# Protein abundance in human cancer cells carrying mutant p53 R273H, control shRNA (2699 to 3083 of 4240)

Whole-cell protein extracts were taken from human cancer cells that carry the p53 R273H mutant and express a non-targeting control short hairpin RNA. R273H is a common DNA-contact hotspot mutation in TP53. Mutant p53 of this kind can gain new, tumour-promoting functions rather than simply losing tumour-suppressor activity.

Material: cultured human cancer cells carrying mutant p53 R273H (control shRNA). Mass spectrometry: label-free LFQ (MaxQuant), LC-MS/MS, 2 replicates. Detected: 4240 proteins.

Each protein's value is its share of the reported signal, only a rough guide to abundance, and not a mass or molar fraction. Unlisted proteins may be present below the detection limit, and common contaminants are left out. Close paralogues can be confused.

gene,share (ppm)
OGFR,21
SREK1,21
MTG1,21
SNX27,21
UTP11,21
LAMTOR3,21
FTL,21
DST,21
MSRB3,20
ARMC10,20
DYNC1LI2,20
ORC5,20
DOCK7,20
AAMP,20
PTDSS2,20
P3H4,20
PAPSS2,20
SYVN1,20
SUZ12,20
MAIP1,20
EXOSC3,20
GOLPH3,20
CTDP1,20
PHPT1,20
PML,20
PRDX2,20
AK3,20
TSSC4,20
MGMT,20
SHCBP1,20
NELFCD,20
TIMM10B,20
SELENOF,20
PGM2,20
CDK2,20
NCOR2,20
UBR5,20
TXNDC9,20
FAF1,20
GTF2H2C/GTF2H2,20
FKBP15,20
NOM1,20
CTSL,20
QTRT2,20
DEGS1,20
C19orf53,20
HIBADH,19
PSMF1,19
CMAS,19
NIBAN2,19
RNF113A,19
AP2S1,19
EXOSC5,19
CAMK2G,19
PIGK,19
TIMP1,19
SAMD8,19
GPRC5C,19
GTF3C5,19
SMTN,19
CYSTM1,19
NDUFA2,19
PPP2R2A,19
MBLAC2,19
EMC4,19
EZH2,19
TSPAN6,19
PPP1R2/PPP1R2B,19
MARCKS,19
DLG1,19
LANCL2,19
MIPEP,19
SNX1,19
SNAP29,19
SEC24B,19
SLC25A20,19
CEP250,19
UBR7,19
MTIF2,19
RPP25,19
KRAS,19
ZNF185,19
COPS7A,19
PITHD1,19
FERMT2,19
CPSF4,19
ECPAS,19
OXSR1,19
ASH2L,19
USP15,19
XPNPEP3,19
ISY1,19
CCDC12,19
FIS1,19
STRBP,19
DYNLT1,19
NUDT5,19
ECT2,19
SPAG7,19
NDUFA12,18
GLRX5,18
METTL1,18
EOGT,18
TMUB1,18
TIMM29,18
SLC35F6,18
ATP13A3,18
TXNL4A,18
NECTIN2,18
ABHD14B,18
WASHC5,18
HSBP1,18
ELMOD2,18
TWF2,18
DNAJC15,18
MMAB,18
PHRF1,18
SRFBP1,18
HMCES,18
GAA,18
RRAS2,18
POLE3,18
HLA-B,18
WDR44,18
BRD4,18
FAHD1,18
PMS2,18
TOE1,18
NDUFS7,18
ISCU,18
SPOUT1,18
GSR,18
SCAMP4,18
NELFB,18
SEPHS1,18
FAR1,18
NIT1,18
KIAA2013,18
EXOSC8,18
PRR14L,18
YIPF5,18
MED12,18
NEXN,18
OSBPL11,18
UBLCP1,18
OS9,18
MRM3,18
COQ9,17
SLX9,17
AGO2,17
GATB,17
CANT1,17
FAH,17
MAP3K20,17
PYCARD,17
IL18,17
XPO6,17
DPM1,17
EPHB2,17
RBM7,17
CLASP1,17
PRXL2A,17
HEBP2,17
NXT2,17
RAD23A,17
PPP1R7,17
ALAS1,17
UBL4A,17
PCLAF,17
SLC25A32,17
GDAP1,17
LRRC8C,17
ZGPAT,17
NDUFA11,17
SDE2,17
PURA,17
ATG3,17
SAR1B,17
PIN1,17
LRBA,17
MOB4,17
SETD3,17
POM121C/POM121,17
TP53I3,17
WASHC4,17
UBFD1,17
CHAF1B,17
AGA,17
PSMG1,17
NIF3L1,17
EIF4G3,17
CDK12,17
MMADHC,17
MAK16,16
MEMO1,16
USP3,16
ZNF593,16
NUP58,16
NAPG,16
DDX31,16
MFN1,16
NBN,16
OGA,16
MINPP1,16
VPS37B,16
SLC20A1,16
GOLGA3,16
PKP3,16
MRPS21,16
DNAAF5,16
PANX1,16
UBE2T,16
QRICH1,16
DDAH2,16
MAPRE2,16
NUDT9,16
COA3,16
PHC2,16
VTI1B,16
MNAT1,16
CUTC,16
PDLIM5,16
TMEM41A,16
NT5DC3,16
FKBP14,16
MMUT,16
AK1,16
CDS2,16
TBC1D15,16
UFSP2,16
BCKDHB,16
TTLL12,16
CHAMP1,15
INTS1,15
MICB,15
B3GLCT,15
ALG5,15
AGTRAP,15
CALCOCO2,15
HMG20A,15
RSL24D1,15
GTPBP10,15
STAMBP,15
TERF2IP,15
ARK2N,15
GPC4,15
CHST14,15
BRAT1,15
TMEM11,15
SEC61G,15
ATAD2,15
SLC7A1,15
CCNB1,15
USP11,15
RMDN3,15
MTERF3,15
MRPL54,15
DCTN4,15
FLNC,15
TMEM30A,15
GPX8,15
PRKACB,15
KLC2,15
UBXN7,15
CDK9,15
COPS8,15
METTL3,15
UFM1,15
NFIC,15
UQCC3,15
BPHL,15
ARPC5L,15
SERINC1,15
TOMM34,15
AK6,15
NRBP1,15
RPS19BP1,15
PITPNA,15
ACP2,15
TERF2,15
UBE2C,15
NDUFB8,15
EIF2B1,15
PAPOLA,15
GOLGA5,15
CACNA2D1,15
TPM1,15
RDH14,15
DHRS7B,15
UCK2,15
SYNE2,15
RRAGC/RRAGD,15
MBP,15
SCAF4,15
CDK7,15
GHITM,15
MYH14,15
BRD2,15
DR1,15
DNPEP,15
TOR1A,15
TRIO,15
PPIC,15
THYN1,14
PRCC,14
AXL,14
YIF1B,14
PTPN2,14
GCLM,14
ENSA,14
MYO1E,14
PLBD1,14
EPS15,14
DNAJC2,14
ABCG2,14
GABARAP/GABARAPL1,14
ITCH,14
GTF2H1,14
ZC3HC1,14
HSPA13,14
DCUN1D5,14
ERLEC1,14
TUBB4A,14
CDKN2AIPNL,14
DMAP1,14
NACC1,14
PEX3,14
TMEM167A,14
DDX55,14
AFAP1L2,14
UBE2A,14
VTI1A,14
PSME4,14
LIMS1,14
HIP1,14
HDDC2,14
CD99,14
GEMIN4,14
MPC2,14
AP3M1,14
TMEM165,14
CLCC1,14
UBE3A,14
GMPPB,14
ISOC1,14
ADPRS,14
RB1,14
CNOT9,14
AIDA,14
MAP7,14
GALNT10,14
YBX2,14
TSPAN4,14
CETN2,14
STK4,14
CD276,14
GLB1,14
WRNIP1,14
CCDC137,14
FLAD1,14
MLLT1,14
PCID2,14
NOTCH2,14
MRPL34,14
SHOC2,14
KIF20A,14
TUBB2B,14
RAP1A,13
C11orf68,13
AARS2,13
TMED5,13
PCM1,13
ARHGEF2,13
SFSWAP,13
GOSR2,13
ARL6IP4,13
PRRC1,13
NCAPD3,13
TSPYL1,13
PARL,13
UBA6,13
YAP1,13
MED17,13
PURB,13
BLVRB,13